== Homo sapiens ZUP1 (Zinc finger-containing ubiquitin peptidase 1) [Q96AP4] ==

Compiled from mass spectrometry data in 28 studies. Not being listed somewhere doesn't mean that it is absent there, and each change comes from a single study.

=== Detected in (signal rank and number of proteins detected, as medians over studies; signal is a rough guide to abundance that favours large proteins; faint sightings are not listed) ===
stem cell-derived cerebral organoids — no. 3800 of 5600 (1 study)
glioma stem cells — no. 4700 of 7000 (1 study)
Jurkat cells — no. 5000 of 7700 (1 study)
HEK293T cells — no. 5100 of 7600 (3 studies, 2700 to 6200)
embryoid bodies — no. 5900 of 9500 (1 study)
cerebral organoids — no. 5300 of 7800 (1 study)
induced pluripotent stem cells — no. 6000 of 9600 (1 study)
HEK293 cells — no. 6100 of 9200 (3 studies, 5200 to 6500)
HCT116 cells — no. 6900 of 11000 (1 study)

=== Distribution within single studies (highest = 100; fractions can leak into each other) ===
BT-20 cells 100, CAL-51 cells 78, MCF7 cells 69, SUM149PT cells 60, down to HCC38 cells 47
Jurkat cells 100, MOLT-16 cells 79, KARPAS-45 cells 79, HPB-ALL cells 76, down to MN-60 cells 36
fractions of HEK293T cells: whole 100, microsomes 71, REEP5-positive ER membrane vesicles 42

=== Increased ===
primary B cells isolated from human peripheral blood and cultured | EBV infection (2 days) vs uninfected | 2.8-fold (n=3)
primary B cells isolated from human peripheral blood and cultured | EBV infection (4 days) vs uninfected | 1.9-fold (n=3)
human HCT116 colorectal cancer cells | BRG1 knockout after 8 months vs early time point | 1.3-fold (n=2)
human HCT116 cells with auxin-inducible degron-tagged UPF1 | auxin-induced UPF1 depletion (24 h) vs DMSO | 1.6-fold (n=4)
human HEK293T cells | MLN4924 (2 µM, 24 h) vs DMSO | 2.2-fold (n=3)
human HEK293T cells | MG132 vs DMSO in complete medium | 3.3-fold (n=4)
human IMR90 lung fibroblasts | 8 uM Bortezomib (4 h) vs untreated, senescent cells | 1.9-fold (n=4)

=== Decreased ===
human HEK293T cells | chronic heat stress 39 °C for 4 days vs 37 °C, Hsp90α knockout | 1.7-fold (n=3)
human HT29 colorectal cancer cells | PHD2 and GSTP1 double knockout vs control | 1.6-fold (n=3)
H9 human embryonic stem cells differentiating into induced neurons by NGN2 induction | day 2 vs day 0 of neuronal differentiation | 1.5-fold (n=2)
H9 human embryonic stem cells differentiating into induced neurons by NGN2 induction | day 4 vs day 0 of neuronal differentiation | 1.6-fold (n=2)
H9 human embryonic stem cells differentiating into induced neurons by NGN2 induction | day 6 vs day 0 of neuronal differentiation | 1.4-fold (n=2)
human KOLF2.1J iPSCs differentiated into neurons in culture | day 7 of neuronal differentiation vs undifferentiated iPSCs | 2.7-fold (n=5)
human KOLF2.1J iPSCs differentiated into neurons in culture | day 10 of neuronal differentiation vs undifferentiated iPSCs | 1.7-fold (n=5)
human KOLF2.1J iPSCs differentiated into neurons in culture | day 14 of neuronal differentiation vs undifferentiated iPSCs | 1.5-fold (n=5)
human KOLF2.1J iPSCs differentiated into neurons in culture | day 21 of neuronal differentiation vs undifferentiated iPSCs | 2-fold (n=5)
human KOLF2.1J iPSCs differentiated into neurons in culture | day 28 of neuronal differentiation vs undifferentiated iPSCs | 2.4-fold (n=5)

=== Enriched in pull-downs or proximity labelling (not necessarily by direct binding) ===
anti-GFP pull-downs from human 293 cells | GFP-USP11(C318S) pull-down vs GFP alone | quantified only in USP11 C318S (n=3)
anti-Flag pull-downs from human HEK293 cells | Flag-ZUP1 wild type pull-down vs empty vector pull-down | quantified only in ZUP1 WT (n=4)
anti-Flag pull-downs from human HEK293 cells | Flag-ZUP1 CA mutant pull-down vs empty vector pull-down | quantified only in ZUP1 CA (n=4)
Strep-Tactin pull-downs from human HEK293T cell lysate | ubiquitin pull-down vs empty beads | quantified only in ubiquitin (n=3)

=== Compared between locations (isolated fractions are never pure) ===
human HEK293T cells expressing cleavable epitope-tagged REEP5 | microsomes vs cell lysate | 1.5-fold lower (n=3)

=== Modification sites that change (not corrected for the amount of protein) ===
K276 ubiquitination (diGly remnant on lysine) (Q96AP4): human SH-SY5Y cells | CCNF knockout vs wild type | 1.8-fold higher (n=4)
K525 ubiquitination (diGly remnant on lysine) (Q96AP4): human SH-SY5Y cells | CCNF knockout vs wild type | 2.5-fold higher (n=4)
S138 phosphorylation (Q96AP4): human BL-2 Burkitt lymphoma cells | 30 min anti-IgM stimulation vs unstimulated, both with DMSO solvent | 2.4-fold higher (n=2)